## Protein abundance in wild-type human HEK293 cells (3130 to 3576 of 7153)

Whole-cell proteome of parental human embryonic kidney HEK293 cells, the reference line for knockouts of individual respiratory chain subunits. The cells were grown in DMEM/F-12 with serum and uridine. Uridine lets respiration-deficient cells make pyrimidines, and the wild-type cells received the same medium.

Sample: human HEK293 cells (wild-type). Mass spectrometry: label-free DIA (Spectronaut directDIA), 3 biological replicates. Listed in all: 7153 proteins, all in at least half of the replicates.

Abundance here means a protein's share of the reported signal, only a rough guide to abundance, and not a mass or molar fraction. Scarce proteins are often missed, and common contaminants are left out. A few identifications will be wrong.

Peroxisomal targeting signal 1 receptor (PEX5): 33 ppm; PAX3- and PAX7-binding protein 1 (PAXBP1): 33 ppm; Large ribosomal subunit protein eL42 (RPL36A/RPL36AL): 33 ppm; Protein numb homolog (NUMB): 33 ppm; Large ribosomal subunit protein mL63 (MRPL57): 33 ppm; U3 small nucleolar RNA-associated protein 25 homolog (UTP25): 33 ppm; Histone chaperone ASF1B (ASF1B): 33 ppm; Aldehyde dehydrogenase family 16 member A1 (ALDH16A1): 33 ppm; Golgi phosphoprotein 3 (GOLPH3): 33 ppm; Prostaglandin E synthase 2 (PTGES2): 33 ppm; Kinesin-like protein KIF14 (KIF14): 33 ppm; Chaperone Ric-8A (RIC8A): 33 ppm; Mitochondrial import inner membrane translocase subunit Tim23 (TIMM23): 33 ppm; Complement C4-A (C4A): 33 ppm; Protein max (MAX): 33 ppm; Cytochrome c oxidase assembly protein COX19 (COX19): 33 ppm; Ketosamine-3-kinase (FN3KRP): 33 ppm.
Mitochondrial mRNA pseudouridine synthase RPUSD3 (RPUSD3): 33 ppm; Methylsterol monooxygenase 1 (MSMO1): 33 ppm; Secernin-1 (SCRN1): 32 ppm; 1-acyl-sn-glycerol-3-phosphate acyltransferase alpha (AGPAT1): 32 ppm; Transcription factor p65 (RELA): 32 ppm; Protein PML (PML): 32 ppm; Etoposide-induced protein 2.4 homolog (EI24): 32 ppm; Ribulose-phosphate 3-epimerase (RPE): 32 ppm; Heterogeneous nuclear ribonucleoprotein H2 (HNRNPH2): 32 ppm; Armadillo repeat-containing protein 1 (ARMC1): 32 ppm; Serine/threonine-protein kinase PAK 1 (PAK1): 32 ppm; Prenylated Rab acceptor protein 1 (RABAC1): 32 ppm; Dedicator of cytokinesis protein 7 (DOCK7): 32 ppm; Casein kinase I isoform gamma-3 (CSNK1G3): 32 ppm; F-box-like/WD repeat-containing protein TBL1XR1 (TBL1XR1): 32 ppm; SURP and G-patch domain-containing protein 1 (SUGP1): 32 ppm; Probable ATP-dependent RNA helicase DHX40 (DHX40): 32 ppm.
Lymphoid-specific helicase (HELLS): 32 ppm; WD repeat and HMG-box DNA-binding protein 1 (WDHD1): 32 ppm; Leukocyte receptor cluster member 8 (LENG8): 32 ppm; ATPase MORC2 (MORC2): 32 ppm; Tudor and KH domain-containing protein (TDRKH): 32 ppm; RAB11-binding protein RELCH (RELCH): 32 ppm; EH domain-containing protein 1 (EHD1): 32 ppm; Cytochrome b-245 light chain (CYBA): 32 ppm; Serine/threonine-protein kinase RIO1 (RIOK1): 32 ppm; Golgi-specific brefeldin A-resistance guanine nucleotide exchange factor 1 (GBF1): 32 ppm; Guanine nucleotide-binding protein subunit beta-4 (GNB4): 32 ppm; Pre-mRNA-splicing factor SYF2 (SYF2): 32 ppm; Formin-like protein 3 (FMNL3): 32 ppm; A-kinase anchor protein 17A (AKAP17A): 32 ppm; Palmitoyltransferase ZDHHC20 (ZDHHC20): 32 ppm; FLYWCH family member 2 (FLYWCH2): 32 ppm; CREB-binding protein (CREBBP): 32 ppm.
Probable U3 small nucleolar RNA-associated protein 11 (UTP11): 32 ppm; Protein virilizer homolog (VIRMA): 32 ppm; Adenylyl cyclase-associated protein 2 (CAP2): 32 ppm; Transmembrane protein 115 (TMEM115): 32 ppm; Menin (MEN1): 32 ppm; Sterol O-acyltransferase 1 (SOAT1): 32 ppm; Rab GTPase-binding effector protein 1 (RABEP1): 32 ppm; Translational activator of cytochrome c oxidase 1 (TACO1): 32 ppm; Sodium-coupled neutral amino acid symporter 2 (SLC38A2): 32 ppm; AP-1 complex subunit sigma-2 (AP1S2): 32 ppm; Selenocysteine lyase (SCLY): 32 ppm; Protein sel-1 homolog 1 (SEL1L): 32 ppm; Protein CREG1 (CREG1): 32 ppm; m7GpppX diphosphatase (DCPS): 32 ppm; TBC1 domain family member 10B (TBC1D10B): 32 ppm; Twinfilin-2 (TWF2): 32 ppm; E3 ubiquitin-protein ligase RING1 (RING1): 32 ppm.
Gem-associated protein 6 (GEMIN6): 32 ppm; Cytosolic purine 5'-nucleotidase (NT5C2): 32 ppm; Kynurenine--oxoglutarate transaminase 3 (KYAT3): 32 ppm; E3 ubiquitin-protein ligase BRE1A (RNF20): 32 ppm; Melanoma inhibitory activity protein 2 (MIA2): 32 ppm; Lysine-specific demethylase 3B (KDM3B): 32 ppm; F-box only protein 22 (FBXO22): 32 ppm; Peptide deformylase, mitochondrial (PDF): 32 ppm, found in 2 of 3; Leucine-rich repeat and calponin homology domain-containing protein 2 (LRCH2): 32 ppm; SH2/SH3 adapter protein NCK1 (NCK1): 32 ppm; Stromal cell-derived factor 2-like protein 1 (SDF2L1): 32 ppm; Osteopetrosis-associated transmembrane protein 1 (OSTM1): 32 ppm; ADP-dependent glucokinase (ADPGK): 32 ppm; Ubiquitin conjugation factor E4 A (UBE4A): 32 ppm; Centrosomal protein 43 (CEP43): 32 ppm; Guanine nucleotide-exchange factor SEC12 (PREB): 32 ppm; CLIP-associating protein 2 (CLASP2): 32 ppm.
ASNSD1 upstream open reading frame protein (ASDURF): 32 ppm; ATP-dependent RNA helicase DHX8 (DHX8): 31 ppm; Tumor protein D53 (TPD52L1): 31 ppm; Phosphatidylinositol 5-phosphate 4-kinase type-2 gamma (PIP4K2C): 31 ppm; Receptor-type tyrosine-protein phosphatase beta (PTPRB): 31 ppm; MAGUK p55 subfamily member 2 (MPP2): 31 ppm; N(6)-adenosine-methyltransferase catalytic subunit METTL3 (METTL3): 31 ppm; Glycogen [starch] synthase, muscle (GYS1): 31 ppm; Phospholipid phosphatase 3 (PLPP3): 31 ppm; Phosphopantothenate--cysteine ligase (PPCS): 31 ppm; Ubiquitin-like-conjugating enzyme ATG3 (ATG3): 31 ppm; Paralemmin-1 (PALM): 31 ppm; Mitochondrial glutamate carrier 1 (SLC25A22): 31 ppm; Drebrin-like protein (DBNL): 31 ppm; MIF4G domain-containing protein (MIF4GD): 31 ppm; Spartin (SPART): 31 ppm; Nucleus accumbens-associated protein 1 (NACC1): 31 ppm.
Vacuolar protein sorting-associated protein 33A (VPS33A): 31 ppm; Arf-GAP domain and FG repeat-containing protein 1 (AGFG1): 31 ppm; PITH domain-containing protein 1 (PITHD1): 31 ppm; Paxillin (PXN): 31 ppm; Voltage-dependent calcium channel subunit alpha-2/delta-1 (CACNA2D1): 31 ppm; Cysteine and glycine-rich protein 2 (CSRP2): 31 ppm; Serine/threonine-protein kinase TAO1 (TAOK1): 31 ppm; Sulfhydryl oxidase 2 (QSOX2): 31 ppm; Glucose-6-phosphate exchanger SLC37A4 (SLC37A4): 31 ppm; Peptidylprolyl isomerase domain and WD repeat-containing protein 1 (PPWD1): 31 ppm; DNA polymerase epsilon catalytic subunit A (POLE): 31 ppm; Histidine--tRNA ligase, mitochondrial (HARS2): 31 ppm; Leucine-rich repeat-containing protein 1 (LRRC1): 31 ppm; Thyroid receptor-interacting protein 11 (TRIP11): 31 ppm; Alpha- and gamma-adaptin-binding protein p34 (AAGAB): 31 ppm; Endonuclease domain-containing 1 protein (ENDOD1): 31 ppm; Zinc finger protein 121 (ZNF121): 31 ppm, found in 2 of 3.
Host cell factor 2 (HCFC2): 31 ppm; Golgin subfamily A member 7 (GOLGA7): 31 ppm; B-cell CLL/lymphoma 7 protein family member B (BCL7B): 31 ppm; Intersectin-2 (ITSN2): 31 ppm; GA-binding protein alpha chain (GABPA): 31 ppm; Alpha-ketoglutarate dehydrogenase component 4 (KGD4): 31 ppm; Tryptophan--tRNA ligase, mitochondrial (WARS2): 31 ppm; Enolase-phosphatase E1 (ENOPH1): 31 ppm; Calmodulin-lysine N-methyltransferase (CAMKMT): 31 ppm, found in 2 of 3; Haloacid dehalogenase-like hydrolase domain-containing protein 3 (HDHD3): 31 ppm; Butyrophilin subfamily 2 member A1 (BTN2A1): 31 ppm; Calmodulin-regulated spectrin-associated protein 1 (CAMSAP1): 31 ppm; Nucleosome-remodeling factor subunit BPTF (BPTF): 31 ppm; Golgi membrane protein 1 (GOLM1): 31 ppm; ADP-ribosylation factor GTPase-activating protein 2 (ARFGAP2): 31 ppm; Eukaryotic translation initiation factor 1 (EIF1): 31 ppm; DNA polymerase subunit gamma-2 (POLG2): 31 ppm.
Inositol 1,4,5-trisphosphate-gated calcium channel ITPR2 (ITPR2): 31 ppm; Fermitin family homolog 2 (FERMT2): 31 ppm; Adapter SH3BGRL (SH3BGRL): 31 ppm; Zinc finger protein 579 (ZNF579): 31 ppm; Phosducin-like protein (PDCL): 31 ppm; Ubiquitin thioesterase otulin (OTULIN): 31 ppm; Ras-related C3 botulinum toxin substrate 3 (RAC3): 31 ppm; Cytochrome c oxidase assembly protein COX16 homolog, mitochondrial (COX16): 31 ppm; Ribonuclease P protein subunit p20 (POP7): 30 ppm; DBH-like monooxygenase protein 1 (MOXD1): 30 ppm; Ribosome quality control complex subunit NEMF (NEMF): 30 ppm; Large ribosomal subunit protein bL21m (MRPL21): 30 ppm; Zinc finger protein 830 (ZNF830): 30 ppm; Protein CUSTOS (CUSTOS): 30 ppm; Origin recognition complex subunit 3 (ORC3): 30 ppm; Importin subunit alpha-3 (KPNA4): 30 ppm; DNA-directed RNA polymerases I, II, and III subunit RPABC3 (POLR2H): 30 ppm.
NADH dehydrogenase [ubiquinone] 1 alpha subcomplex subunit 3 (NDUFA3): 30 ppm; Deoxyhypusine hydroxylase (DOHH): 30 ppm; Ragulator complex protein LAMTOR3 (LAMTOR3): 30 ppm; Leucine-rich repeat-containing protein 57 (LRRC57): 30 ppm; Phosphatidylinositol-binding clathrin assembly protein (PICALM): 30 ppm; Tyrosine-protein kinase Lyn (LYN): 30 ppm; Ubiquitin domain-containing protein 1 (UBTD1): 30 ppm, found in 2 of 3; Perilipin-3 (PLIN3): 30 ppm; Muscleblind-like protein 1 (MBNL1): 30 ppm; Dimethyladenosine transferase 1, mitochondrial (TFB1M): 30 ppm; Protein unc-119 homolog B (UNC119B): 30 ppm; Zinc finger protein 687 (ZNF687): 30 ppm; Agrin (AGRN): 30 ppm; Alpha-globin transcription factor CP2 (TFCP2): 30 ppm; STING ER exit protein (STEEP1): 30 ppm; DCC-interacting protein 13-alpha (APPL1): 30 ppm; Remodeling and spacing factor 1 (RSF1): 30 ppm.
Protein C-mannosyl-transferase DPY19L3 (DPY19L3): 30 ppm; Phosphatidylserine synthase 1 (PTDSS1): 30 ppm; Caspase-7 (CASP7): 30 ppm; Ral GTPase-activating protein subunit alpha-1 (RALGAPA1): 30 ppm; Nucleoporin NUP42 (NUP42): 30 ppm; Vesicle transport protein SFT2C (SFT2D3): 30 ppm; Peroxisomal ATPase PEX1 (PEX1): 30 ppm; DnaJ homolog subfamily C member 1 (DNAJC1): 30 ppm; UBX domain-containing protein 6 (UBXN6): 30 ppm; EF-hand domain-containing protein D1 (EFHD1): 30 ppm; Golgi integral membrane protein 4 (GOLIM4): 30 ppm; DNA polymerase epsilon subunit 4 (POLE4): 30 ppm; Ankycorbin (RAI14): 30 ppm; Vesicle-associated membrane protein 2 (VAMP2): 30 ppm; Conserved oligomeric Golgi complex subunit 5 (COG5): 30 ppm; Torsin-3A (TOR3A): 30 ppm; Disintegrin and metalloproteinase domain-containing protein 9 (ADAM9): 30 ppm.
Sphingosine-1-phosphate phosphatase 1 (SGPP1): 30 ppm; Ataxin-7-like protein 3B (ATXN7L3B): 30 ppm; Serine/threonine-protein phosphatase 4 regulatory subunit 1 (PPP4R1): 30 ppm; Replication factor C subunit 1 (RFC1): 30 ppm; Transmembrane protein 59 (TMEM59): 30 ppm; 5-formyltetrahydrofolate cyclo-ligase (MTHFS): 30 ppm; Vitamin K-dependent gamma-carboxylase (GGCX): 30 ppm; Beta-arrestin-2 (ARRB2): 30 ppm; ADP-ribosylation factor 6 (ARF6): 30 ppm; Synaptobrevin homolog YKT6 (YKT6): 30 ppm; Geminin (GMNN): 30 ppm; Bifunctional arginine demethylase and lysyl-hydroxylase JMJD6 (JMJD6): 30 ppm; ELMO domain-containing protein 2 (ELMOD2): 30 ppm; 5-taurinomethyluridine-[tRNA] synthase subunit GTPB3, mitochondrial (GTPBP3): 30 ppm; Glucose-induced degradation protein 8 homolog (GID8): 30 ppm; Small ribosomal subunit protein uS12m (MRPS12): 30 ppm; Evolutionarily conserved signaling intermediate in Toll pathway, mitochondrial (ECSIT): 30 ppm.
Lysophosphatidic acid phosphatase type 6 (ACP6): 30 ppm; Syntaxin-6 (STX6): 30 ppm; Golgin subfamily A member 3 (GOLGA3): 30 ppm; DNA replication complex GINS protein SLD5 (GINS4): 30 ppm; Protein THEM6 (THEM6): 30 ppm; Maspardin (SPG21): 30 ppm; Plakophilin-4 (PKP4): 30 ppm; Thioredoxin, mitochondrial (TXN2): 30 ppm; General transcription and DNA repair factor IIH helicase subunit XPD (ERCC2): 30 ppm; Interferon-induced protein with tetratricopeptide repeats 5 (IFIT5): 30 ppm; Guided entry of tail-anchored proteins factor CAMLG (CAMLG): 30 ppm; Protein YIF1B (YIF1B): 30 ppm; Excitatory amino acid transporter 1 (SLC1A3): 29 ppm; Disintegrin and metalloproteinase domain-containing protein 17 (ADAM17): 29 ppm; Exocyst complex component 8 (EXOC8): 29 ppm; Zinc finger HIT domain-containing protein 2 (ZNHIT2): 29 ppm; RNA polymerase II subunit A C-terminal domain phosphatase SSU72 (SSU72): 29 ppm.
ADP-ribosylation factor-binding protein GGA2 (GGA2): 29 ppm; Protein HEXIM1 (HEXIM1): 29 ppm; Sideroflexin-2 (SFXN2): 29 ppm; MYND-type zinc finger-containing chromatin reader ZMYND8 (ZMYND8): 29 ppm; SH3 domain-binding glutamic acid-rich-like protein 3 (SH3BGRL3): 29 ppm; Uncharacterized protein C19orf47 (C19orf47): 29 ppm; Nucleoporin SEH1 (SEH1L): 29 ppm; Iron-sulfur cluster assembly 2 homolog, mitochondrial (ISCA2): 29 ppm; Vacuolar protein sorting-associated protein 33B (VPS33B): 29 ppm; Peptidyl-prolyl cis-trans isomerase G (PPIG): 29 ppm; Cell division cycle protein 16 homolog (CDC16): 29 ppm; Pentatricopeptide repeat-containing protein 1, mitochondrial (PTCD1): 29 ppm; Transformation/transcription domain-associated protein (TRRAP): 29 ppm; BRISC and BRCA1-A complex member 2 (BABAM2): 29 ppm; Protein ZNRD2 (ZNRD2): 29 ppm; Autophagy-related protein 9A (ATG9A): 29 ppm; Huntingtin-interacting protein 1 (HIP1): 29 ppm.
COMM domain-containing protein 4 (COMMD4): 29 ppm; A-kinase anchor protein 8-like (AKAP8L): 29 ppm; Inositol polyphosphate 5-phosphatase OCRL (OCRL): 29 ppm; Mothers against decapentaplegic homolog 4 (SMAD4): 29 ppm; MICOS complex subunit MIC13 (MICOS13): 29 ppm; Ubiquitin-protein ligase E3A (UBE3A): 29 ppm; ATP-dependent RNA helicase DDX51 (DDX51): 29 ppm; Kanadaptin (SLC4A1AP): 29 ppm; Cullin-5 (CUL5): 29 ppm; Probable ATP-dependent RNA helicase DDX28 (DDX28): 29 ppm; Activating signal cointegrator 1 complex subunit 2 (ASCC2): 29 ppm; Cytoplasmic FMR1-interacting protein 2 (CYFIP2): 29 ppm; Neurofilament light polypeptide (NEFL): 29 ppm; Diphosphoinositol polyphosphate phosphohydrolase 1 (NUDT3): 29 ppm; Protein YIPF5 (YIPF5): 29 ppm; Transmembrane protein 41A (TMEM41A): 29 ppm; Cytoplasmic aconitate hydratase (ACO1): 29 ppm.
Ubiquitin-associated protein 2 (UBAP2): 29 ppm; Short-chain specific acyl-CoA dehydrogenase, mitochondrial (ACADS): 29 ppm; SH3KBP1-binding protein 1 (SHKBP1): 29 ppm; Glutamine synthetase (GLUL): 29 ppm; Constitutive coactivator of PPAR-gamma-like protein 1 (FAM120A): 29 ppm; Dual specificity protein kinase TTK (TTK): 29 ppm; Bifunctional polynucleotide phosphatase/kinase (PNKP): 29 ppm; Ankyrin repeat domain-containing protein 11 (ANKRD11): 29 ppm; Protein ITPRID2 (ITPRID2): 29 ppm; Heat shock factor-binding protein 1 (HSBP1): 29 ppm; SWI/SNF-related matrix-associated actin-dependent regulator of chromatin subfamily A member 1 (SMARCA1): 29 ppm; Nuclear respiratory factor 1 (NRF1): 29 ppm; Serine hydroxymethyltransferase, cytosolic (SHMT1): 29 ppm; Toll-interacting protein (TOLLIP): 29 ppm; Pre-mRNA-splicing factor SLU7 (SLU7): 29 ppm; ER membrane protein complex subunit 5 (MMGT1): 29 ppm; Sorting nexin-17 (SNX17): 29 ppm.
Spindlin-1 (SPIN1): 29 ppm; Bromodomain-containing protein 3 (BRD3): 29 ppm; Metal transporter CNNM2 (CNNM2): 29 ppm; Histone-lysine N-methyltransferase EHMT2 (EHMT2): 29 ppm; Peptidyl-prolyl cis-trans isomerase E (PPIE): 29 ppm; RNA guanine-N7 methyltransferase activating subunit (RAMAC): 29 ppm; All-trans retinoic acid-induced differentiation factor (ATRAID): 29 ppm, found in 2 of 3; Type 1 phosphatidylinositol 4,5-bisphosphate 4-phosphatase (PIP4P1): 29 ppm; NAD(P)H oxidoreductase RTN4IP1, mitochondrial (RTN4IP1): 29 ppm; NudC domain-containing protein 1 (NUDCD1): 29 ppm; Protein adenylyltransferase SelO, mitochondrial (SELENOO): 29 ppm; Ankyrin-3 (ANK3): 29 ppm; WD repeat-containing protein 5 (WDR5): 29 ppm; Elongation factor-like GTPase 1 (EFL1): 29 ppm; Dystrophin (DMD): 29 ppm; Phospholipase A-2-activating protein (PLAA): 29 ppm; Transmembrane emp24 domain-containing protein 1 (TMED1): 29 ppm.
DNA polymerase alpha subunit B (POLA2): 29 ppm; Ubiquitin-conjugating enzyme E2 G1 (UBE2G1): 29 ppm; Cystatin-C (CST3): 29 ppm; (3R)-3-hydroxyacyl-CoA dehydrogenase (HSD17B8): 28 ppm; Tudor-interacting repair regulator protein (NUDT16L1): 28 ppm; BUD13 homolog (BUD13): 28 ppm; Adhesion G protein-coupled receptor L2 (ADGRL2): 28 ppm; Optic atrophy 3 protein (OPA3): 28 ppm; Protein MON2 homolog (MON2): 28 ppm; N-sulphoglucosamine sulphohydrolase (SGSH): 28 ppm; Ribosome production factor 1 (RPF1): 28 ppm; Uncharacterized protein C1orf198 (C1orf198): 28 ppm; Tripeptidyl-peptidase 1 (TPP1): 28 ppm; Ribonuclease P protein subunit p38 (RPP38): 28 ppm; 7SK snRNA methylphosphate capping enzyme (MEPCE): 28 ppm; Rho GTPase-activating protein 1 (ARHGAP1): 28 ppm; Centromere protein F (CENPF): 28 ppm.
Coordinator of PRMT5 and differentiation stimulator (COPRS): 28 ppm; Bcl-2 homologous antagonist/killer (BAK1): 28 ppm; NADH dehydrogenase [ubiquinone] 1 subunit C1, mitochondrial (NDUFC1): 28 ppm; tRNA (34-2'-O)-methyltransferase regulator WDR6 (WDR6): 28 ppm; Cysteine protease ATG4B (ATG4B): 28 ppm; Partitioning defective 3 homolog (PARD3): 28 ppm; Phosphoinositide 3-kinase adapter protein 1 (PIK3AP1): 28 ppm; Spastin (SPAST): 28 ppm; RAC-beta serine/threonine-protein kinase (AKT2): 28 ppm; Ubiquitin-conjugating enzyme E2 J1 (UBE2J1): 28 ppm; Small acidic protein (SMAP): 28 ppm; Rabankyrin-5 (ANKFY1): 28 ppm; NAD-dependent protein deacylase sirtuin-5, mitochondrial (SIRT5): 28 ppm; CUGBP Elav-like family member 2 (CELF2): 28 ppm; Sororin (CDCA5): 28 ppm; Cell surface hyaluronidase CEMIP2 (CEMIP2): 28 ppm; Endogenous retrovirus group K3 member 1 (ERVK3-1): 28 ppm.
Cyclin-dependent kinase 5 (CDK5): 28 ppm; Kinetochore protein Spc25 (SPC25): 28 ppm; Transforming acidic coiled-coil-containing protein 3 (TACC3): 28 ppm; Ephrin type-A receptor 2 (EPHA2): 28 ppm; Testis-specific Y-encoded-like protein 1 (TSPYL1): 28 ppm; RING-type E3 ubiquitin-protein ligase PPIL2 (PPIL2): 28 ppm; Eukaryotic translation initiation factor 4E type 2 (EIF4E2): 28 ppm; Receptor-type tyrosine-protein phosphatase alpha (PTPRA): 28 ppm; Cytoskeleton-associated protein 2 (CKAP2): 28 ppm; MTOR-associated protein MEAK7 (MEAK7): 28 ppm; CD9 antigen (CD9): 28 ppm; Putative heat shock protein HSP 90-alpha A4 (HSP90AA4P): 28 ppm; Integral membrane protein 2B (ITM2B): 28 ppm; Mothers against decapentaplegic homolog 3 (SMAD3): 28 ppm; ELKS/Rab6-interacting/CAST family member 1 (ERC1): 28 ppm; Ergosterol biosynthetic protein 28 homolog (ERG28): 28 ppm; Succinate dehydrogenase [ubiquinone] cytochrome b small subunit, mitochondrial (SDHD): 28 ppm.
Transcription initiation factor TFIID subunit 10 (TAF10): 28 ppm; DNA replication complex GINS protein PSF1 (GINS1): 28 ppm; Integral membrane protein 2C (ITM2C): 28 ppm; Cyclin-dependent kinases regulatory subunit 2 (CKS2): 28 ppm; Ubiquinone biosynthesis monooxygenase COQ6, mitochondrial (COQ6): 28 ppm; Large ribosomal subunit protein bL35m (MRPL35): 28 ppm; Dynactin subunit 4 (DCTN4): 28 ppm; Pleiotropic regulator 1 (PLRG1): 28 ppm; Protein SAAL1 (SAAL1): 28 ppm; Solute carrier family 12 member 4 (SLC12A4): 28 ppm; E3 ubiquitin-protein ligase TRIM65 (TRIM65): 28 ppm; CCR4-NOT transcription complex subunit 11 (CNOT11): 28 ppm; ADP-ribosylation factor GTPase-activating protein 3 (ARFGAP3): 28 ppm; Serum paraoxonase/arylesterase 2 (PON2): 28 ppm; Protein tyrosine phosphatase type IVA 1 (PTP4A1): 28 ppm; Zinc finger protein 446 (ZNF446): 28 ppm; Mitochondrial 2-oxodicarboxylate carrier (SLC25A21): 28 ppm.
N-terminal Xaa-Pro-Lys N-methyltransferase 1 (NTMT1): 28 ppm; Ras-related protein Rab-4B (RAB4B): 28 ppm; RWD domain-containing protein 4 (RWDD4): 28 ppm; Motile sperm domain-containing protein 2 (MOSPD2): 28 ppm; Poly(A) RNA polymerase, mitochondrial (MTPAP): 28 ppm; Protein PALS1 (PALS1): 28 ppm; Protein TANC1 (TANC1): 28 ppm; Ubiquitin-protein ligase E3C (UBE3C): 28 ppm; Alpha-internexin (INA): 28 ppm; Desmocollin-2 (DSC2): 28 ppm; UPF0449 protein C19orf25 (C19orf25): 28 ppm; MORC family CW-type zinc finger protein 3 (MORC3): 27 ppm; Signal recognition particle 19 kDa protein (SRP19): 27 ppm; RNA-binding protein Musashi homolog 1 (MSI1): 27 ppm; STE20/SPS1-related proline-alanine-rich protein kinase (STK39): 27 ppm; RNA polymerase II-associated protein 1 (RPAP1): 27 ppm; Phosphatidylserine synthase 2 (PTDSS2): 27 ppm.
Protein PAT1 homolog 1 (PATL1): 27 ppm; Ceroid-lipofuscinosis neuronal protein 6 (CLN6): 27 ppm; ATP-dependent (S)-NAD(P)H-hydrate dehydratase (NAXD): 27 ppm; Endothelial protein C receptor (PROCR): 27 ppm; Protein GOLM2 (GOLM2): 27 ppm; Probable E3 ubiquitin-protein ligase IRF2BPL (IRF2BPL): 27 ppm; TATA-binding protein-associated factor 172 (BTAF1): 27 ppm; UDP-N-acetylglucosamine transferase subunit ALG13 (ALG13): 27 ppm; Acyl-CoA-binding domain-containing protein 5 (ACBD5): 27 ppm; Tumor necrosis factor receptor superfamily member 10A (TNFRSF10A): 27 ppm; Cyclin-dependent kinase 12 (CDK12): 27 ppm; Ras-related GTP-binding protein B (RRAGB): 27 ppm; Transmembrane protein 192 (TMEM192): 27 ppm; All-trans-retinol 13,14-reductase (RETSAT): 27 ppm; 5'(3')-deoxyribonucleotidase, cytosolic type (NT5C): 27 ppm; RAB7A-interacting MON1-CCZ1 complex subunit 1 (RIMOC1): 27 ppm; 3-keto-steroid reductase/17-beta-hydroxysteroid dehydrogenase 7 (HSD17B7): 27 ppm.
Serine/threonine-protein kinase 4 (STK4): 27 ppm; Succinate dehydrogenase assembly factor 1, mitochondrial (SDHAF1): 27 ppm; G-protein-signaling modulator 1 (GPSM1): 27 ppm; Sodium-dependent phosphate transporter 1 (SLC20A1): 27 ppm; Antigen peptide transporter 1 (TAP1): 27 ppm; CDK5 regulatory subunit-associated protein 2 (CDK5RAP2): 27 ppm; Transcription factor AP-2-alpha (TFAP2A): 27 ppm; Integrator complex subunit 14 (INTS14): 27 ppm; Zinc finger protein 280C (ZNF280C): 27 ppm; Probable N-acetyltransferase 14 (NAT14): 27 ppm; Nuclear speckle splicing regulatory protein 1 (NSRP1): 27 ppm; Centrin-2 (CETN2): 27 ppm; Lysophospholipase D GDPD1 (GDPD1): 27 ppm; RNA-binding protein 7 (RBM7): 27 ppm; YEATS domain-containing protein 4 (YEATS4): 27 ppm; Synaptogyrin-1 (SYNGR1): 27 ppm; DNA replication complex GINS protein PSF3 (GINS3): 27 ppm.
Serine/threonine-protein kinase MRCK beta (CDC42BPB): 27 ppm; Adiponectin receptor protein 1 (ADIPOR1): 27 ppm; Arginine/serine-rich protein PNISR (PNISR): 27 ppm; Echinoderm microtubule-associated protein-like 2 (EML2): 27 ppm; Deubiquitinase OTUD6B (OTUD6B): 27 ppm; WD repeat-containing protein 26 (WDR26): 27 ppm; Mediator of RNA polymerase II transcription subunit 13 (MED13): 27 ppm; MAP7 domain-containing protein 1 (MAP7D1): 27 ppm; Plasma membrane calcium-transporting ATPase 4 (ATP2B4): 27 ppm; Polycomb group RING finger protein 1 (PCGF1): 27 ppm; Non-structural maintenance of chromosomes element 3 homolog (NSMCE3): 27 ppm; Proteasomal ATPase-associated factor 1 (PAAF1): 27 ppm; 3-ketodihydrosphingosine reductase (KDSR): 27 ppm; Mitochondrial tRNA-specific 2-thiouridylase 1 (TRMU): 27 ppm; eEF1A lysine and N-terminal methyltransferase (METTL13): 27 ppm; Retinoic acid-induced protein 1 (RAI1): 27 ppm; Charged multivesicular body protein 4a (CHMP4A): 27 ppm.
Glutamyl-tRNA(Gln) amidotransferase subunit A, mitochondrial (QRSL1): 27 ppm; 5'-AMP-activated protein kinase subunit gamma-1 (PRKAG1): 27 ppm; V-type proton ATPase subunit E 2 (ATP6V1E2): 27 ppm; E3 ubiquitin-protein ligase RNF114 (RNF114): 27 ppm; HEAT repeat-containing protein 3 (HEATR3): 27 ppm; ADP-ribosylation factor-like protein 6-interacting protein 6 (ARL6IP6): 27 ppm; Caspase activity and apoptosis inhibitor 1 (CAAP1): 27 ppm; RNA guanine-N7 methyltransferase-activating subunit-like protein (RAMACL): 27 ppm; Peroxisomal biogenesis factor 19 (PEX19): 27 ppm; Hypoxia-inducible factor 1-alpha inhibitor (HIF1AN): 27 ppm; Cytochrome b5 reductase 4 (CYB5R4): 27 ppm; Lysine-specific demethylase 2A (KDM2A): 27 ppm; Gamma-interferon-inducible protein 16 (IFI16): 27 ppm; Alanine aminotransferase 2 (GPT2): 27 ppm; HIRA-interacting protein 3 (HIRIP3): 27 ppm; MICOS complex subunit MIC25 (CHCHD6): 27 ppm; RalA-binding protein 1 (RALBP1): 27 ppm.
Transmembrane protein 179B (TMEM179B): 27 ppm; Mitogen-activated protein kinase kinase kinase 5 (MAP3K5): 27 ppm, found in 2 of 3; Actin-related protein 10 (ACTR10): 27 ppm; Serine/threonine-protein kinase 3 (STK3): 27 ppm; Adenosine 5'-monophosphoramidase HINT3 (HINT3): 26 ppm.